# Francisella tularensis Small ribosomal subunit protein uS8 (rpsH)

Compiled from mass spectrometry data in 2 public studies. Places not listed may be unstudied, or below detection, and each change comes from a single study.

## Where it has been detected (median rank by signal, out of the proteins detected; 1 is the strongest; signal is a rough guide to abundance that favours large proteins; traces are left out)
cultured cells; rank 52 of 1300 (1 study)

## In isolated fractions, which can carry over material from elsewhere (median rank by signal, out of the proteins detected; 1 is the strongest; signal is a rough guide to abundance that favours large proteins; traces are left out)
cultured cells, membranes; rank 32 of 1100 (1 study)

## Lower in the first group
membrane-enriched fraction of Francisella tularensis subsp. novicida U112 cultures; lpxD1 null mutant vs wild type, both at 18 °C: 1.7x (n=3)
membrane-enriched fraction of Francisella tularensis subsp. novicida U112 cultures; lpxD1 null mutant vs wild type, both at 21 °C: 2x (n=3)
membrane-enriched fraction of Francisella tularensis subsp. novicida U112 cultures; lpxD1 null mutant vs wild type, both at 25 °C: 1.7x (n=3)